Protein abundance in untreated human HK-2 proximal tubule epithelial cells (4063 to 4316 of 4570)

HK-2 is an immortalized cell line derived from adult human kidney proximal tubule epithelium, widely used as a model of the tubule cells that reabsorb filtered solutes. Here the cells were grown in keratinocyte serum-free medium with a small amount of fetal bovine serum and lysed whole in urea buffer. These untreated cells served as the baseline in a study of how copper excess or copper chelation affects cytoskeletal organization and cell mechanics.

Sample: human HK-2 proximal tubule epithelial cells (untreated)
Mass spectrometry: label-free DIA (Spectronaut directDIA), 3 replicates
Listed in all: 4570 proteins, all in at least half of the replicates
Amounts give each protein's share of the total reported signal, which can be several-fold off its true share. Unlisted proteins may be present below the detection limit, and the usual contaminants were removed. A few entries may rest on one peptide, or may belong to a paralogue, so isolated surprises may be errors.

NR2F6 (Nuclear receptor subfamily 2 group F member 6): 16 ppm, seen in 2 of 3; GPATCH8 (G patch domain-containing protein 8): 16 ppm; PIGS (GPI-anchor transamidase component PIGS): 16 ppm; SMC5 (Structural maintenance of chromosomes protein 5): 16 ppm, seen in 2 of 3; DCUN1D4/DCUN1D5 (DCN1-like protein 4): 16 ppm; RCE1 (CAAX prenyl protease 2): 16 ppm; SYNE2 (Nesprin-2): 16 ppm; CRTC2 (CREB-regulated transcription coactivator 2): 16 ppm; DYNLT1 (Dynein light chain Tctex-type 1): 16 ppm; ABHD4 ((Lyso)-N-acylphosphatidylethanolamine lipase): 16 ppm.
RNGTT (mRNA-capping enzyme): 16 ppm; ZNF768 (Zinc finger protein 768): 16 ppm; TUT4 (Terminal uridylyltransferase 4): 16 ppm; DENND6A (Protein DENND6A): 16 ppm, seen in 2 of 3; RRN3P2/RRN3 (Putative RRN3-like protein RRN3P2): 16 ppm; TMED2 (Transmembrane emp24 domain-containing protein 2): 16 ppm, seen in 2 of 3; MAP7D1 (MAP7 domain-containing protein 1): 16 ppm; HTT (Huntingtin): 16 ppm; DTL (Denticleless protein homolog): 16 ppm, seen in 2 of 3; NUDCD3 (NudC domain-containing protein 3): 16 ppm.
TRIP11 (Thyroid receptor-interacting protein 11): 16 ppm; PALS2 (Protein PALS2): 16 ppm; PHF23 (PHD finger protein 23): 16 ppm, seen in 2 of 3; CISD3 (CDGSH iron-sulfur domain-containing protein 3, mitochondrial): 16 ppm; MRPL34 (Large ribosomal subunit protein bL34m): 16 ppm; SCRN1 (Secernin-1): 16 ppm; MTMR3 (Phosphatidylinositol-3,5-bisphosphate 3-phosphatase MTMR3): 16 ppm; LGR4 (Leucine-rich repeat-containing G-protein coupled receptor 4): 16 ppm; PNPLA6 (Patatin-like phospholipase domain-containing protein 6): 16 ppm; R3HCC1 (R3H and coiled-coil domain-containing protein 1): 16 ppm, seen in 2 of 3.
PLEKHH2 (Pleckstrin homology domain-containing family H member 2): 16 ppm; KIF2C (Kinesin-like protein KIF2C): 16 ppm; AHSA2P (Putative activator of 90 kDa heat shock protein ATPase homolog 2): 15 ppm; TTYH3 (Protein tweety homolog 3): 15 ppm; BRD1 (Bromodomain-containing protein 1): 15 ppm; UPF3B (Regulator of nonsense transcripts 3B): 15 ppm; CDC42SE2 (CDC42 small effector protein 2): 15 ppm; CDC34 (Ubiquitin-conjugating enzyme E2 R1): 15 ppm, seen in 2 of 3; HIBCH (3-hydroxyisobutyryl-CoA hydrolase, mitochondrial): 15 ppm; KYAT3 (Kynurenine--oxoglutarate transaminase 3): 15 ppm.
SS18L1 (Calcium-responsive transactivator): 15 ppm, seen in 2 of 3; KIFC3 (Kinesin-like protein KIFC3): 15 ppm; MCM10 (Protein MCM10 homolog): 15 ppm, seen in 2 of 3; ALDH7A1 (Alpha-aminoadipic semialdehyde dehydrogenase): 15 ppm, seen in 2 of 3; TBC1D10B (TBC1 domain family member 10B): 15 ppm; CDK2AP1 (Cyclin-dependent kinase 2-associated protein 1): 15 ppm; SLC44A1 (Choline transporter-like protein 1): 15 ppm; RAD18 (E3 ubiquitin-protein ligase RAD18): 15 ppm; SSH3 (Protein phosphatase Slingshot homolog 3): 15 ppm, seen in 2 of 3; A0AAG2TU67 (Uncharacterized protein): 15 ppm.
STAMBP (STAM-binding protein): 15 ppm; MTMR1 (Phosphatidylinositol-3-phosphate phosphatase MTMR1): 15 ppm, seen in 2 of 3; PNPO (Pyridoxine-5'-phosphate oxidase): 15 ppm; RAB11FIP5 (Rab11 family-interacting protein 5): 15 ppm; RNF31 (E3 ubiquitin-protein ligase RNF31): 15 ppm; KLHL22 (Kelch-like protein 22): 15 ppm, seen in 2 of 3; ZFP36L2 (mRNA decay activator protein ZFP36L2): 15 ppm; CASKIN2 (Caskin-2): 15 ppm; GTF3C5 (General transcription factor 3C polypeptide 5): 15 ppm; RPUSD1 (RNA pseudouridylate synthase domain-containing protein 1): 15 ppm.
HECA (Headcase protein homolog): 15 ppm; CAMSAP2 (Calmodulin-regulated spectrin-associated protein 2): 15 ppm; PHC2 (Polyhomeotic-like protein 2): 15 ppm; MTMR9 (Myotubularin-related protein 9): 15 ppm; SVIL (Supervillin): 15 ppm; DHODH (Dihydroorotate dehydrogenase (quinone), mitochondrial): 15 ppm; UBE2C (Ubiquitin-conjugating enzyme E2 C): 15 ppm, seen in 2 of 3; IFT122 (Intraflagellar transport protein 122 homolog): 15 ppm, seen in 2 of 3; TRIM47 (E3 ubiquitin-protein ligase TRIM47): 15 ppm; ANO8 (Anoctamin-8): 15 ppm, seen in 2 of 3.
ACP3 (Prostatic acid phosphatase): 15 ppm; DES (Desmin): 14 ppm; FHL2 (Four and a half LIM domains protein 2): 14 ppm, seen in 2 of 3; BICRA (BRD4-interacting chromatin-remodeling complex-associated protein): 14 ppm; STEAP2 (Metalloreductase STEAP2): 14 ppm; GOLPH3 (Golgi phosphoprotein 3): 14 ppm; SETD3 (Actin-histidine N-methyltransferase): 14 ppm; PSME4 (Proteasome activator complex subunit 4): 14 ppm; PRUNE2 (Protein prune homolog 2): 14 ppm; SUPT7L (STAGA complex 65 subunit gamma): 14 ppm, seen in 2 of 3.
ADAT2 (tRNA-specific adenosine deaminase 2): 14 ppm; GTF3C1 (General transcription factor 3C polypeptide 1): 14 ppm, seen in 2 of 3; LY6G6C (Lymphocyte antigen 6 complex locus protein G6c): 14 ppm, seen in 2 of 3; TNFAIP8L3 (Tumor necrosis factor alpha-induced protein 8-like protein 3): 14 ppm, seen in 2 of 3; LIG3 (DNA ligase 3): 14 ppm; TOX2 (TOX high mobility group box family member 2): 14 ppm; RIC8A (Chaperone Ric-8A): 14 ppm; TGFB1I1 (Transforming growth factor beta-1-induced transcript 1 protein): 14 ppm; TBC1D25 (TBC1 domain family member 25): 14 ppm; IFT46 (Intraflagellar transport protein 46 homolog): 14 ppm.
MCM9 (DNA helicase MCM9): 14 ppm; SMG1 (Serine/threonine-protein kinase SMG1): 14 ppm; RMDN3 (Regulator of microtubule dynamics protein 3): 14 ppm; EPB41L5 (Band 4.1-like protein 5): 14 ppm; CUTC (Copper homeostasis protein cutC homolog): 14 ppm; TRAPPC2L (Trafficking protein particle complex subunit 2-like protein): 14 ppm, seen in 2 of 3; CYB5A (Cytochrome b5): 14 ppm; ERCC6L (DNA excision repair protein ERCC-6-like): 14 ppm, seen in 2 of 3; SESTD1 (SEC14 domain and spectrin repeat-containing protein 1): 14 ppm; MED31 (Mediator of RNA polymerase II transcription subunit 31): 14 ppm, seen in 2 of 3.
KIF13A (Kinesin-like protein KIF13A): 14 ppm; NMD3 (60S ribosomal export protein NMD3): 14 ppm; INCENP (Inner centromere protein): 14 ppm, seen in 2 of 3; TNRC6A (Trinucleotide repeat-containing gene 6A protein): 14 ppm, seen in 2 of 3; TMA7 (Translation machinery-associated protein 7): 14 ppm; PRTN3 (Myeloblastin): 14 ppm; RPUSD2 (Pseudouridylate synthase RPUSD2): 14 ppm; KCTD21/KCTD1 (BTB/POZ domain-containing protein KCTD21): 14 ppm; CASTOR2/CASTOR1 (Cytosolic arginine sensor for mTORC1 subunit 2): 13 ppm; TMEM33 (Transmembrane protein 33): 13 ppm, seen in 2 of 3.
RSL24D1 (Probable ribosome biogenesis protein RLP24): 13 ppm; PIGR (Polymeric immunoglobulin receptor): 13 ppm; CDH2 (Cadherin-2): 13 ppm; ROMO1 (Reactive oxygen species modulator 1): 13 ppm, seen in 2 of 3; USP48 (Ubiquitin carboxyl-terminal hydrolase 48): 13 ppm, seen in 2 of 3; H2BC5 (Histone H2B type 1-D): 13 ppm, seen in 2 of 3; INO80B (INO80 complex subunit B): 13 ppm; CYP4Z1/CYP4Z2P (Cytochrome P450 4Z1): 13 ppm; PATJ (InaD-like protein): 13 ppm, seen in 2 of 3; RTF2 (Replication termination factor 2): 13 ppm.
MAGED2 (Melanoma-associated antigen D2): 13 ppm, seen in 2 of 3; LAS1L (Ribosomal biogenesis protein LAS1L): 13 ppm, seen in 2 of 3; MFF (Mitochondrial fission factor): 13 ppm; POFUT1 (GDP-fucose protein O-fucosyltransferase 1): 13 ppm; BCAS3 (BCAS3 microtubule associated cell migration factor): 13 ppm; ETV3 (ETS translocation variant 3): 13 ppm; NOL4/NOL4L (Nucleolar protein 4): 13 ppm; TDRKH (Tudor and KH domain-containing protein): 13 ppm; SP2 (Transcription factor Sp2): 13 ppm; TOR1AIP2 (Torsin-1A-interacting protein 2): 13 ppm.
CLCN6 (H(+)/Cl(-) exchange transporter 6): 13 ppm; PCOLCE (Procollagen C-endopeptidase enhancer 1): 13 ppm, seen in 2 of 3; EP400 (E1A-binding protein p400): 13 ppm; PNPT1 (Polyribonucleotide nucleotidyltransferase 1, mitochondrial): 13 ppm; TMED8 (Protein TMED8): 13 ppm; CDC42EP4 (Cdc42 effector protein 4): 13 ppm; ORMDL3 (ORM1-like protein 3): 13 ppm; FAM98B (Protein FAM98B): 13 ppm, seen in 2 of 3; HELB (DNA helicase B): 13 ppm; WDR75 (WD repeat-containing protein 75): 13 ppm.
IPO8 (Importin-8): 13 ppm; SLC39A10 (Zinc transporter ZIP10): 13 ppm; CDCA7L (Cell division cycle-associated 7-like protein): 13 ppm, seen in 2 of 3; H3C1 (Histone H3.1): 13 ppm; KCP (Kielin/chordin-like protein): 13 ppm, seen in 2 of 3; MAST4 (Microtubule-associated serine/threonine-protein kinase 4): 13 ppm; TRMT1L (tRNA (guanine(27)-N(2))-dimethyltransferase): 13 ppm; HIF1AN (Hypoxia-inducible factor 1-alpha inhibitor): 13 ppm; BPIFB1 (BPI fold-containing family B member 1): 13 ppm; NME7 (Nucleoside diphosphate kinase homolog 7): 13 ppm, seen in 2 of 3.
LIMD2 (LIM domain-containing protein 2): 12 ppm; NSMCE1 (Non-structural maintenance of chromosomes element 1 homolog): 12 ppm; KDM4A (Lysine-specific demethylase 4A): 12 ppm, seen in 2 of 3; TBRG4 (FAST kinase domain-containing protein 4): 12 ppm; FBXO22 (F-box only protein 22): 12 ppm; TUT7 (Terminal uridylyltransferase 7): 12 ppm; ZSWIM8 (Zinc finger SWIM domain-containing protein 8): 12 ppm; TBK1 (Serine/threonine-protein kinase TBK1): 12 ppm; AP3M2 (AP-3 complex subunit mu-2): 12 ppm, seen in 2 of 3; FRS2 (Fibroblast growth factor receptor substrate 2): 12 ppm.
SLU7 (Pre-mRNA-splicing factor SLU7): 12 ppm, seen in 2 of 3; OR4X1 (Olfactory receptor 4X1): 12 ppm; MAGI3 (Membrane-associated guanylate kinase, WW and PDZ domain-containing protein 3): 12 ppm, seen in 2 of 3; ZNF330 (Zinc finger protein 330): 12 ppm; JAGN1 (Protein jagunal homolog 1): 12 ppm; PRKAG1 (5'-AMP-activated protein kinase subunit gamma-1): 12 ppm; ARHGEF28 (Rho guanine nucleotide exchange factor 28): 12 ppm, seen in 2 of 3; MAPRE2 (Microtubule-associated protein RP/EB family member 2): 12 ppm; USE1 (Vesicle transport protein USE1): 12 ppm, seen in 2 of 3; DDX19B (ATP-dependent RNA helicase DDX19B): 12 ppm.
BHLHE23 (Class E basic helix-loop-helix protein 23): 12 ppm; MRI1 (Methylthioribose-1-phosphate isomerase): 12 ppm; RFXAP (Regulatory factor X-associated protein): 12 ppm; COMMD3 (COMM domain-containing protein 3): 12 ppm; BAP1 (Ubiquitin carboxyl-terminal hydrolase BAP1): 12 ppm; DMAC2 (Distal membrane-arm assembly complex protein 2): 12 ppm; MAPK15 (Mitogen-activated protein kinase 15): 12 ppm; UBE2G1 (Ubiquitin-conjugating enzyme E2 G1): 12 ppm; INPP4A (Inositol polyphosphate-4-phosphatase type I A): 12 ppm, seen in 2 of 3; RASGRP2 (RAS guanyl-releasing protein 2): 12 ppm.
ZFTRAF1 (Zinc finger TRAF-type-containing protein 1): 12 ppm; GGPS1 (Geranylgeranyl pyrophosphate synthase): 12 ppm; MRPL35 (Large ribosomal subunit protein bL35m): 12 ppm, seen in 2 of 3; LDLR (Low-density lipoprotein receptor): 12 ppm, seen in 2 of 3; NPRL3 (GATOR1 complex protein NPRL3): 12 ppm; HMCES (Abasic site processing protein HMCES): 11 ppm; DERA (Deoxyribose-phosphate aldolase): 11 ppm; MRPL24 (Large ribosomal subunit protein uL24m): 11 ppm, seen in 2 of 3; MRPL55 (Large ribosomal subunit protein mL55): 11 ppm; DMD (Dystrophin): 11 ppm.
CEP97 (Centrosomal protein of 97 kDa): 11 ppm, seen in 2 of 3; UVRAG (UV radiation resistance-associated gene protein): 11 ppm, seen in 2 of 3; SH3GL3 (Endophilin-A3): 11 ppm; DAB2IP (Disabled homolog 2-interacting protein): 11 ppm; ECSIT (Evolutionarily conserved signaling intermediate in Toll pathway, mitochondrial): 11 ppm; DAPK3 (Death-associated protein kinase 3): 11 ppm; RGS12 (Regulator of G-protein signaling 12): 11 ppm; STAT2 (Signal transducer and activator of transcription 2): 11 ppm, seen in 2 of 3; GNPDA2 (Glucosamine-6-phosphate deaminase 2): 11 ppm, seen in 2 of 3; SH2B1 (SH2B adapter protein 1): 11 ppm.
TRAPPC11 (Trafficking protein particle complex subunit 11): 11 ppm; GABARAPL2 (Gamma-aminobutyric acid receptor-associated protein-like 2): 11 ppm; GOLGB1 (Golgin subfamily B member 1): 11 ppm; ANAPC4 (Anaphase-promoting complex subunit 4): 11 ppm; USP38 (Ubiquitin carboxyl-terminal hydrolase 38): 11 ppm; SPRYD7 (SPRY domain-containing protein 7): 11 ppm; TFAP4 (Transcription factor AP-4): 11 ppm; RAP2B (Ras-related protein Rap-2b): 11 ppm; RNMT (mRNA cap guanine-N(7) methyltransferase): 11 ppm, seen in 2 of 3; NT5C3A (Cytosolic 5'-nucleotidase 3A): 11 ppm.
BBIP1 (BBSome-interacting protein 1): 11 ppm; LRRC8C (Volume-regulated anion channel subunit LRRC8C): 11 ppm; POLR2G (DNA-directed RNA polymerase II subunit RPB7): 11 ppm; EHBP1L1 (EH domain-binding protein 1-like protein 1): 11 ppm, seen in 2 of 3; HDAC6 (Protein deacetylase HDAC6): 11 ppm; MRPL16 (Large ribosomal subunit protein uL16m): 11 ppm; SMG7 (Nonsense-mediated mRNA decay factor SMG7): 11 ppm, seen in 2 of 3; MED14 (Mediator of RNA polymerase II transcription subunit 14): 11 ppm; WASL (Actin nucleation-promoting factor WASL): 11 ppm; AKR1C2 (Aldo-keto reductase family 1 member C2): 10 ppm.
TONSL (Tonsoku-like protein): 10 ppm; CYB5R4 (Cytochrome b5 reductase 4): 10 ppm; FBXO2 (F-box only protein 2): 10 ppm; CCNY (Cyclin-Y): 10 ppm; MPHOSPH8 (M-phase phosphoprotein 8): 10 ppm, seen in 2 of 3; ZWILCH (Protein zwilch homolog): 10 ppm; PBK (Lymphokine-activated killer T-cell-originated protein kinase): 10 ppm; AGAP3 (Arf-GAP with GTPase, ANK repeat and PH domain-containing protein 3): 10 ppm; LRSAM1 (E3 ubiquitin-protein ligase LRSAM1): 10 ppm; PAXIP1 (PAX-interacting protein 1): 10 ppm, seen in 2 of 3.
HPF1 (Histone PARylation factor 1): 10 ppm; MYO1F (Unconventional myosin-If): 10 ppm; DDX24 (ATP-dependent RNA helicase DDX24): 10 ppm; CHID1 (Chitinase domain-containing protein 1): 10 ppm, seen in 2 of 3; TMX2 (Thioredoxin-related transmembrane protein 2): 10 ppm; SLC25A19 (Mitochondrial thiamine pyrophosphate carrier): 10 ppm; TANGO6 (Transport and Golgi organization protein 6 homolog): 10 ppm; PWWP2A (PWWP domain-containing protein 2A): 9.9 ppm; CDK8 (Cyclin-dependent kinase 8): 9.9 ppm; HIKESHI (Protein Hikeshi): 9.9 ppm, seen in 2 of 3.
BOD1 (Biorientation of chromosomes in cell division protein 1): 9.8 ppm; HEATR5B (HEAT repeat-containing protein 5B): 9.8 ppm; PPP2CB (Serine/threonine-protein phosphatase 2A catalytic subunit beta isoform): 9.8 ppm; CHMP7 (Charged multivesicular body protein 7): 9.8 ppm; ZDHHC5 (Palmitoyltransferase ZDHHC5): 9.7 ppm, seen in 2 of 3; MNT (Max-binding protein MNT): 9.7 ppm; AMMECR1L (AMMECR1-like protein): 9.7 ppm, seen in 2 of 3; HAUS6 (HAUS augmin-like complex subunit 6): 9.6 ppm; SMAD5 (Mothers against decapentaplegic homolog 5): 9.6 ppm, seen in 2 of 3; KIAA1143 (Uncharacterized protein KIAA1143): 9.6 ppm, seen in 2 of 3.
PDZD8 (PDZ domain-containing protein 8): 9.6 ppm; MED6 (Mediator of RNA polymerase II transcription subunit 6): 9.5 ppm; RAD23A (UV excision repair protein RAD23 homolog A): 9.5 ppm; DDHD2 (Triacylglycerol hydrolase DDHD2): 9.5 ppm.